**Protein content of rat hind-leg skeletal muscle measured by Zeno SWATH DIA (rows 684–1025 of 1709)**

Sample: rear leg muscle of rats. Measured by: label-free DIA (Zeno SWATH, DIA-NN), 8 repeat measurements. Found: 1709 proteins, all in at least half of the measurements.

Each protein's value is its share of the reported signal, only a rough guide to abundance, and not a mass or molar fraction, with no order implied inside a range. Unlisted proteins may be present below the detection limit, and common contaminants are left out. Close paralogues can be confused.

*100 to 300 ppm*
• Afm, Afamin [P36953]
• Arpc2, Actin-related protein 2/3 complex subunit 2 [P85970]
• Auh, Methylglutaconyl-CoA hydratase, mitochondrial [F1LU71]
• Camk2d, Calcium/calmodulin-dependent protein kinase type II subunit delta [P15791]
• Cand2, Cullin-associated NEDD8-dissociated protein 2 [Q9R0L4]
• Clic4, Chloride intracellular channel protein 4 [Q9Z0W7]
• Cul5, Cullin-5 [Q9JJ31]
• Eif2s1, Eukaryotic translation initiation factor 2 subunit 1 [P68101]
• Gstm1, Glutathione S-transferase Mu 1 [P04905]
• Lonp1, Lon protease homolog, mitochondrial [Q924S5]
• Mtpn, Myotrophin [P62775]
• Nid2, Nidogen-2 [B5DFC9]
• Nt5e, 5'-nucleotidase [P21588]
• Numb, Protein numb homolog [Q2LC84]
• Pafah1b1, Platelet-activating factor acetylhydrolase IB subunit alpha [P63004]
• Pdcd6ip, Programmed cell death 6-interacting protein [Q9QZA2]
• Pgd, 6-phosphogluconate dehydrogenase, decarboxylating [P85968]
• Pgrmc1, Membrane-associated progesterone receptor component 1 [P70580]
• Pi4ka, Phosphatidylinositol 4-kinase alpha [O08662]
• Prps1, Ribose-phosphate pyrophosphokinase 1 [P60892]
• Psmd2, 26S proteasome non-ATPase regulatory subunit 2 [Q4FZT9]
• Rpl30, Large ribosomal subunit protein eL30 [P62890]
• Rpn1, Dolichyl-diphosphooligosaccharide--protein glycosyltransferase subunit 1 [P07153]
• Rps10, Small ribosomal subunit protein eS10 [P63326]
• Rps15, Small ribosomal subunit protein uS19 [P62845]
• Septin7, Septin-7 [Q9WVC0]
• Srsf5, Serine/arginine-rich splicing factor 5 [Q09167]
• Tmem126a, Transmembrane protein 126A [Q5HZA9]

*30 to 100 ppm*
• Aars1, Alanine--tRNA ligase, cytoplasmic [P50475]
• Abhd14b, Putative protein-lysine deacylase ABHD14B [Q6DGG1]
• Acly, ATP-citrate synthase [P16638]
• Acsl3, Fatty acid CoA ligase Acsl3 [Q63151]
• Actr1a, Alpha-centractin [P85515]
• Actr2, Actin-related protein 2 [Q5M7U6]
• Actr3, Actin-related protein 3 [Q4V7C7]
• Acy1a, Aminoacylase-1A [Q6AYS7]
• Adi1, Acireductone dioxygenase [Q562C9]
• Adk, Adenosine kinase [Q64640]
• Akap1, A-kinase anchor protein 1, mitochondrial [O88884]
• Akr1c15, Aldo-keto reductase family 1 member C15 [D3ZF77]
• Akr7a2, Aflatoxin B1 aldehyde reductase member 2 [Q8CG45]
• Aldh1l1, Cytosolic 10-formyltetrahydrofolate dehydrogenase [P28037]
• Aldh5a1, Succinate-semialdehyde dehydrogenase, mitochondrial [P51650]
• Aldh7a1, Alpha-aminoadipic semialdehyde dehydrogenase [Q64057]
• Aoc3, Amine oxidase [copper-containing] 3 [O08590]
• Ap2a2, AP-2 complex subunit alpha-2 [P18484]
• Ap2b1, AP-2 complex subunit beta [P62944]
• Ap2m1, AP-2 complex subunit mu [P84092]
• Apeh, Acylamino-acid-releasing enzyme [P13676]
• Apoa2, Apolipoprotein A-II [P04638]
• Apoh, Beta-2-glycoprotein 1 [P26644]
• Aqp1, Aquaporin-1 [P29975]
• Arf2, ADP-ribosylation factor 2 [P84082]
• Arl8b, ADP-ribosylation factor-like protein 8B [Q66HA6]
• Arpc1a, Actin-related protein 2/3 complex subunit 1A [Q99PD4]
• Arpc1b, Actin-related protein 2/3 complex subunit 1B [O88656]
• Arpp19, cAMP-regulated phosphoprotein 19 [Q712U5]
• Atad1, Outer mitochondrial transmembrane helix translocase [Q505J9]
• Atp2a3, Sarcoplasmic/endoplasmic reticulum calcium ATPase 3 [P18596]
• B2m, Beta-2-microglobulin [P07151]
• Bag6, Large proline-rich protein BAG6 [Q6MG49]
• Bcam, Basal cell adhesion molecule [Q9ESS6]
• Bckdhb, 2-oxoisovalerate dehydrogenase subunit beta, mitochondrial [P35738]
• Begain, Brain-enriched guanylate kinase-associated protein [O88881]
• Bhmt, Betaine--homocysteine S-methyltransferase 1 [O09171]
• Bpnt1, 3'(2'),5'-bisphosphate nucleotidase 1 [Q9Z1N4]
• Bzw1, eIF5-mimic protein 2 [Q6P7P5]
• Bzw2, eIF5-mimic protein 1 [Q9WTT7]
• Ca4, Carbonic anhydrase 4 [P48284]
• Cacybp, Calcyclin-binding protein [Q6AYK6]
• Cand1, Cullin-associated NEDD8-dissociated protein 1 [P97536]
• Cap1, Adenylyl cyclase-associated protein 1 [Q08163]
• Cavin3, Caveolae-associated protein 3 [Q9Z1H9]
• Cdnf, Cerebral dopamine neurotrophic factor [P0C5I0]
• Cdv3, Protein CDV3 homolog [Q5XIM5]
• Cep43, Centrosomal protein 43 [Q4V7C1]
• Ces1d, Carboxylesterase 1D [P16303]
• Chordc1, Cysteine and histidine-rich domain-containing protein 1 [D4A4T9]
• Clic1, Chloride intracellular channel protein 1 [Q6MG61]
• Clip1, CAP-Gly domain-containing linker protein 1 [Q9JK25]
• Cltb, Clathrin light chain B [P08082]
• Clybl, Citramalyl-CoA lyase, mitochondrial [Q5I0K3]
• Cnbp, CCHC-type zinc finger nucleic acid binding protein [P62634]
• Cndp2, Cytosolic non-specific dipeptidase [Q6Q0N1]
• Cnrip1, CB1 cannabinoid receptor-interacting protein 1 [Q5M7A7]
• Col3a1, Collagen alpha-1(III) chain [P13941]
• Comt, Catechol O-methyltransferase [P22734]
• Cops2, COP9 signalosome complex subunit 2 [P61203]
• Cops4, COP9 signalosome complex subunit 4 [Q68FS2]
• Cops8, COP9 signalosome complex subunit 8 [Q6P4Z9]
• Coq3, Ubiquinone biosynthesis O-methyltransferase, mitochondrial [Q63159]
• Coq7, NADPH-dependent 3-demethoxyubiquinone 3-hydroxylase, mitochondrial [Q63619]
• Coro1b, Coronin-1B [O89046]
• Coro6, Coronin-6 [Q920J3]
• Cp, Ceruloplasmin [P13635]
• Cpox, Oxygen-dependent coproporphyrinogen-III oxidase, mitochondrial [Q3B7D0]
• Cpq, Carboxypeptidase Q [Q6IRK9]
• Crk, Adapter molecule crk [Q63768]
• Cryz, Quinone oxidoreductase [Q6AYT0]
• Csde1, Cold shock domain-containing protein E1 [P18395]
• Csnk2a1, Casein kinase II subunit alpha [P19139]
• Csnk2b, Casein kinase II subunit beta [P67874]
• Csrp1, Cysteine and glycine-rich protein 1 [P47875]
• Cstb, Cystatin-B [P01041]
• Ctbp1, C-terminal-binding protein 1 [Q9Z2F5]
• Ctsb, Cathepsin B [P00787]
• Cttn, Src substrate cortactin [Q66HL2]
• Cyb5r3, NADH-cytochrome b5 reductase 3 [P20070]
• Cyp20a1, Cytochrome P450 20A1 [Q6P7D4]
• Cyp2b3, Cytochrome P450 2B3 [P13107]
• Czib, CXXC motif containing zinc binding protein [Q498R7]
• Ddt, D-dopachrome decarboxylase [P80254]
• Ddx4, Probable ATP-dependent RNA helicase DDX4 [Q64060]
• Dnaja2, DnaJ homolog subfamily A member 2 [O35824]
• Dnajb11, DnaJ homolog subfamily B member 11 [Q6TUG0]
• Dpysl3, Dihydropyrimidinase-related protein 3 [Q62952]
• Dstn, Destrin [Q7M0E3]
• Dtnb, Dystrobrevin beta [P84060]
• Dusp29, Dual specificity phosphatase 29 [P0C595]
• Dync1li1, Cytoplasmic dynein 1 light intermediate chain 1 [Q9QXU8]
• Edf1, Endothelial differentiation-related factor 1 [P69736]
• Eif2s3, Eukaryotic translation initiation factor 2 subunit 3, X-linked [P81795]
• Eif3a, Eukaryotic translation initiation factor 3 subunit A [Q1JU68]
• Eif3c, Eukaryotic translation initiation factor 3 subunit C [B5DFC8]
• Eif3d, Eukaryotic translation initiation factor 3 subunit D [Q6AYK8]
• Eif3e, Eukaryotic translation initiation factor 3 subunit E [Q641X8]
• Epdr1, Mammalian ependymin-related protein 1 [Q5XII0]
• Erlin2, Erlin-2 [B5DEH2]
• Erp29, Endoplasmic reticulum resident protein 29 [P52555]
• Etf1, Eukaryotic peptide chain release factor subunit 1 [Q5U2Q7]
• F2, Prothrombin [P18292]
• Fabp1, Fatty acid-binding protein, liver [P02692]
• Fahd1, Oxaloacetate tautomerase FAHD1, mitochondrial [Q6AYQ8]
• Fahd2a, Oxaloacetate tautomerase Fahd2a, mitochondrial [B2RYW9]
• Flot2, Flotillin-2 [Q9Z2S9]
• Fscn1, Fascin [P85845]
• Fxn, Frataxin, mitochondrial [D3ZYW7]
• Gamt, Guanidinoacetate N-methyltransferase [P10868]
• Gcsh, Glycine cleavage system H protein, mitochondrial [Q5I0P2]
• Gfm1, Elongation factor G, mitochondrial [Q07803]
• Glod4, Glyoxalase domain-containing protein 4 [Q5I0D1]
• Gmps, GMP synthase [glutamine-hydrolyzing] [Q4V7C6]
• Gnas, Guanine nucleotide-binding protein G(s) subunit alpha isoforms short [P63095]
• Gnb1, Guanine nucleotide-binding protein G(I)/G(S)/G(T) subunit beta-1 [P54311]
• Gps1, COP9 signalosome complex subunit 1 [P97834]
• Gpx3, Glutathione peroxidase 3 [P23764]
• Gpx4, Phospholipid hydroperoxide glutathione peroxidase [P36970]
• Grk2, Beta-adrenergic receptor kinase 1 [P26817]
• Grpel1, GrpE protein homolog 1, mitochondrial [P97576]
• H1-1, Histone H1.1 [D4A3K5]
• Hagh, Hydroxyacylglutathione hydrolase, mitochondrial [O35952]
• Hbs1l, HBS1-like protein [Q6AXM7]
• Hdgf, Hepatoma-derived growth factor [Q8VHK7]
• Hdlbp, Vigilin [Q9Z1A6]
• Hk1, Hexokinase-1 [P05708]
• Hmgcl, Hydroxymethylglutaryl-CoA lyase, mitochondrial [P97519]
• Hnrnpc, Heterogeneous nuclear ribonucleoprotein C [G3V9R8]
• Hnrnpf, Heterogeneous nuclear ribonucleoprotein F [Q794E4]
• Hnrnph1, Heterogeneous nuclear ribonucleoprotein H [Q8VHV7]
• Hnrnpl, Heterogeneous nuclear ribonucleoprotein L [F1LQ48]
• Hnrnpm, Heterogeneous nuclear ribonucleoprotein M [Q62826]
• Homer1, Homer protein homolog 1 [Q9Z214]
• Hp1bp3, Heterochromatin protein 1-binding protein 3 [Q6P747]
• Hspb3, Heat shock protein beta-3 [Q9QZ58]
• Hyou1, Hypoxia up-regulated protein 1 [Q63617]
• Idh1, Isocitrate dehydrogenase [NADP] cytoplasmic [P41562]
• Ilk, Scaffold protein ILK [Q99J82]
• Itgb1, Integrin beta-1 [P49134]
• Itih3, Inter-alpha-trypsin inhibitor heavy chain H3 [Q63416]
• Kars1, Lysine--tRNA ligase [Q5XIM7]
• Kif5b, Kinesin-1 heavy chain [Q2PQA9]
• Kng1, Kininogen-1 [P08934]
• Kpna1, Importin subunit alpha-5 [P83953]
• Kpnb1, Importin subunit beta-1 [P52296]
• Krt19, Keratin, type I cytoskeletal 19 [Q63279]
• Lancl1, Glutathione S-transferase LANCL1 [Q9QX69]
• Letm1, Mitochondrial proton/calcium exchanger protein [Q5XIN6]
• Lpp, Lipoma-preferred partner homolog [Q5XI07]
• Lrrc59, Leucine-rich repeat-containing protein 59 [Q5RJR8]
• Lta4h, Leukotriene A-4 hydrolase [P30349]
• Lypla2, Acyl-protein thioesterase 2 [Q9QYL8]
• Lzic, Protein LZIC [Q5PQN7]
• Macf1, Microtubule-actin cross-linking factor 1 [D3ZHV2]
• Maoa, Amine oxidase [flavin-containing] A [P21396]
• Map1, T-kininogen 1 [P01048]
• Map1lc3a, Microtubule-associated protein 1 light chain 3 alpha [Q6XVN8]
• Mapre1, Microtubule-associated protein RP/EB family member 1 [Q66HR2]
• Mapt, Microtubule-associated protein tau [P19332]
• Mbnl2, Muscleblind-like protein 2 [F2Z3T4]
• Mccc1, Methylcrotonoyl-CoA carboxylase subunit alpha, mitochondrial [Q5I0C3]
• Mccc2, Methylcrotonoyl-CoA carboxylase beta chain, mitochondrial [Q5XIT9]
• Me1, NADP-dependent malic enzyme [P13697]
• Memo1, Protein MEMO1 [Q4QQR9]
• Mink1, Misshapen-like kinase 1 [F1LP90]
• Mipep, Mitochondrial intermediate peptidase [Q01992]
• Mlec, Malectin [Q5FVQ4]
• Mlip, Muscular LMNA-interacting protein [A0A096MK47]
• Mrpl37, Large ribosomal subunit protein mL37 [Q6AXT0]
• Mustn1, Musculoskeletal embryonic nuclear protein 1 [Q80XX4]
• Mvp, Major vault protein [Q62667]
• Myh11, Myosin-11 [Q63862]
• Myo1c, Unconventional myosin-Ic [Q63355]
• Napa, Alpha-soluble NSF attachment protein [P54921]
• Nit2, Omega-amidase NIT2 [Q497B0]
• Nol3, Nucleolar protein 3 [Q62881]
• Nploc4, Nuclear protein localization protein 4 homolog [Q9ES54]
• Npm1, Nucleophosmin [P13084]
• Nras, GTPase NRas [Q04970]
• Ntmt1, N-terminal Xaa-Pro-Lys N-methyltransferase 1 [Q5BJX0]
• Nucb1, Nucleobindin-1 [Q63083]
• Nudc, Nuclear migration protein nudC [Q63525]
• Nudt2, Bis(5'-nucleosyl)-tetraphosphatase [asymmetrical] [Q6PEC0]
• Oat, Ornithine aminotransferase, mitochondrial [P04182]
• Obsl1, Obscurin-like protein 1 [D3ZZ80]
• Ociad1, OCIA domain-containing protein 1 [Q5XIG4]
• Ogt, UDP-N-acetylglucosamine--peptide N-acetylglucosaminyltransferase 110 kDa subunit [P56558]
• Opa1, Dynamin-like GTPase OPA1, mitochondrial [Q2TA68]
• Otub1, Ubiquitin thioesterase OTUB1 [B2RYG6]
• P01836, Ig kappa chain C region, A allele
• P02761, Major urinary protein
• Pa2g4, Proliferation-associated protein 2G4 [Q6AYD3]
• Pabpc1, Polyadenylate-binding protein 1 [Q9EPH8]
• Palld, Palladin [P0C5E3]
• Pc, Pyruvate carboxylase, mitochondrial [P52873]
• Pccb, Propionyl-CoA carboxylase beta chain, mitochondrial [P07633]
• Pcyox1, Prenylcysteine oxidase 1 [Q99ML5]
• Pdap1, 28 kDa heat- and acid-stable phosphoprotein [Q62785]
• Pdia6, Protein disulfide-isomerase A6 [Q63081]
• Pdp1, [Pyruvate dehydrogenase [acetyl-transferring]]-phosphatase 1, mitochondrial [O88483]
• Pecr, Peroxisomal trans-2-enoyl-CoA reductase [Q9WVK3]
• Pepd, Xaa-Pro dipeptidase [Q5I0D7]
• Pfdn2, Prefoldin subunit 2 [B0BN18]
• Pfkfb1, 6-phosphofructo-2-kinase/fructose-2,6-bisphosphatase 1 [P07953]
• Plaa, Phospholipase A-2-activating protein [P54319]
• Plg, Plasminogen [Q01177]
• Plgrkt, Plasminogen receptor (KT) [D4ACN8]
• Plin1, Perilipin-1 [P43884]
• Pmpca, Mitochondrial-processing peptidase subunit alpha [P20069]
• Pmpcb, Mitochondrial-processing peptidase subunit beta [Q03346]
• Pnp, Purine nucleoside phosphorylase [P85973]
• Ppm1a, Protein phosphatase 1A [P20650]
• Ppp1ca, Serine/threonine-protein phosphatase PP1-alpha catalytic subunit [P62138]
• Ppp1r7, Protein phosphatase 1 regulatory subunit 7 [Q5HZV9]
• Ppp2r2a, Serine/threonine-protein phosphatase 2A 55 kDa regulatory subunit B alpha isoform [P36876]
• Ppp3cb, Serine/threonine-protein phosphatase 2B catalytic subunit beta isoform [P20651]
• Preb, Guanine nucleotide-exchange factor SEC12 [Q9WTV0]
• Prep, Prolyl endopeptidase [O70196]
• Prkab2, 5'-AMP-activated protein kinase subunit beta-2 [Q9QZH4]
• Prkag1, 5'-AMP-activated protein kinase subunit gamma-1 [P80385]
• Prpf19, Pre-mRNA-processing factor 19 [Q9JMJ4]
• Prxl2b, Prostamide/prostaglandin F synthase [D3ZVR7]
• Psmb3, Proteasome subunit beta type-3 [P40112]
• Psmb5, Proteasome subunit beta type-5 [P28075]
• Psmd1, 26S proteasome non-ATPase regulatory subunit 1 [O88761]
• Psmd9, 26S proteasome non-ATPase regulatory subunit 9 [Q9WTV5]
• Ptpmt1, Phosphatidylglycerophosphatase and protein-tyrosine phosphatase 1 [P0C089]
• Ptpn11, Tyrosine-protein phosphatase non-receptor type 11 [P41499]
• Purb, Transcriptional regulator protein Pur-beta [Q68A21]
• Qars1, Glutamine--tRNA ligase [Q66H61]
• Rab21, Ras-related protein Rab-21 [Q6AXT5]
• Rab2a, Ras-related protein Rab-2A [P05712]
• Rabggta, Geranylgeranyl transferase type-2 subunit alpha [Q08602]
• Rap1a, Ras-related protein Rap-1A [P62836]
• Rbbp7, Histone-binding protein RBBP7 [Q71UF4]
• Rlc-a, Myosin regulatory light chain RLC-A [P13832]
• Rmdn1, Regulator of microtubule dynamics protein 1 [Q4G069]
• Rpl18a, Large ribosomal subunit protein eL20 [P62718]
• Rpl3, Large ribosomal subunit protein uL3 [P21531]
• Rpl36a, Large ribosomal subunit protein eL42 [P83883]
• Rplp1, Large ribosomal subunit protein P1 [P19944]
• Rpn2, Dolichyl-diphosphooligosaccharide--protein glycosyltransferase subunit 2 [P25235]
• Rps23, Small ribosomal subunit protein uS12 [P62268]
• Rps24, Small ribosomal subunit protein eS24 [P62850]
• Rps27l, Small ribosomal subunit protein eS27-like [P24051]
• Rps29, Small ribosomal subunit protein uS14 [P62275]
• Rps5, Small ribosomal subunit protein uS7 [P24050]
• Rps6ka1, Ribosomal protein S6 kinase alpha-1 [Q63531]
• S100a10, Protein S100-A10 [P05943]
• S100a11, Protein S100-A11 [Q6B345]
• S100a4, Protein S100-A4 [P05942]
• S100a6, Protein S100-A6 [P05964]
• Sccpdh, Saccharopine dehydrogenase-like oxidoreductase [Q6AY30]
• Scp2, Sterol carrier protein 2 [P11915]
• Sec22b, Vesicle-trafficking protein SEC22b [Q4KM74]
• Septin11, Septin-11 [B3GNI6]
• Septin2, Septin-2 [Q91Y81]
• Serpina3m, Serine protease inhibitor A3M [Q63556]
• Serpina3n, Serine protease inhibitor A3N [P09006]
• Serpina6, Corticosteroid-binding globulin [P31211]
• Serping1, Plasma protease C1 inhibitor [Q6P734]
• Set, Protein SET [Q63945]
• Sgta, Small glutamine-rich tetratricopeptide repeat-containing protein alpha [O70593]
• Sh3glb1, Endophilin-B1 [Q6AYE2]
• Slc27a1, Long-chain fatty acid transport protein 1 [P97849]
• Slc2a4, Solute carrier family 2, facilitated glucose transporter member 4 [P19357]
• Slc4a1, Band 3 anion transport protein [P23562]
• Slmap, Sarcolemmal membrane-associated protein [P0C219]
• Sncg, Gamma-synuclein [Q63544]
• Snd1, Staphylococcal nuclease domain-containing protein 1 [Q66X93]
• Snx3, Sorting nexin-3 [Q5U211]
• Spata20, Spermatogenesis-associated protein 20 [Q6T393]
• Sptan1, Spectrin alpha chain, non-erythrocytic 1 [P16086]
• Sptbn2, Spectrin beta chain, non-erythrocytic 2 [Q9QWN8]
• Srsf2, Serine/arginine-rich splicing factor 2 [Q6PDU1]
• Ssbp1, Single-stranded DNA-binding protein, mitochondrial [P28042]
• Strap, Serine-threonine kinase receptor-associated protein [Q5XIG8]
• Sugt1, Protein SGT1 homolog [B0BN85]
• Sumo2, Small ubiquitin-related modifier 2 [P61959]
• Synj2bp, Synaptojanin-2-binding protein [Q9WVJ4]
• Synpo, Synaptopodin [Q9Z327]
• Tfam, Transcription factor A, mitochondrial [Q91ZW1]
• Tfrc, Transferrin receptor protein 1 [Q99376]
• Thrap3, Thyroid hormone receptor-associated protein 3 [Q5M7V8]
• Timm21, Mitochondrial import inner membrane translocase subunit Tim21 [Q5U2X7]
• Timm44, Mitochondrial import inner membrane translocase subunit TIM44 [O35094]
• Timm8a, Mitochondrial import inner membrane translocase subunit Tim8 A [Q9WVA1]
• Tmed10, Transmembrane emp24 domain-containing protein 10 [Q63584]
• Tmed2, Transmembrane emp24 domain-containing protein 2 [Q63524]
• Tmed5, Transmembrane emp24 domain-containing protein 5 [Q6AXN3]
• Tmed9, Transmembrane emp24 domain-containing protein 9 [Q5I0E7]
• Tomm40, Mitochondrial import receptor subunit TOM40 homolog [Q75Q40]
• Tomm70, Mitochondrial import receptor subunit TOM70 [Q75Q39]
• Tpp2, Tripeptidyl-peptidase 2 [Q64560]
• Tubb3, Tubulin beta-3 chain [Q4QRB4]
• Ube2i, SUMO-conjugating enzyme UBC9 [P63281]
• Ubxn1, UBX domain-containing protein 1 [Q499N6]
• Ufc1, Ubiquitin-fold modifier-conjugating enzyme 1 [Q6BBI8]
• Ufd1, Ubiquitin recognition factor in ER-associated degradation protein 1 [Q9ES53]
• Uqcc2, Ubiquinol-cytochrome-c reductase complex assembly factor 2 [B5DFN3]
• Uso1, General vesicular transport factor p115 [P41542]
• Usp2, Ubiquitin carboxyl-terminal hydrolase 2 [Q5U349]
• Vamp2, Vesicle-associated membrane protein 2 [P63045]
• Vamp3, Vesicle-associated membrane protein 3 [P63025]
• Vps36, Vacuolar protein-sorting-associated protein 36 [P0C0A2]
• Vps4a, Vacuolar protein sorting-associated protein 4A [Q793F9]
• Wars1, Tryptophan--tRNA ligase, cytoplasmic [Q6P7B0]
• Wdr77, Methylosome protein WDR77 [Q4QR85]
• Xdh, Xanthine dehydrogenase/oxidase [P22985]
• Xpo1, Exportin-1 [Q80U96]
• Yars1, Tyrosine--tRNA ligase, cytoplasmic [Q4KM49]
• Ywhah, 14-3-3 protein eta [P68511]
• Ywhaq, 14-3-3 protein theta [P68255]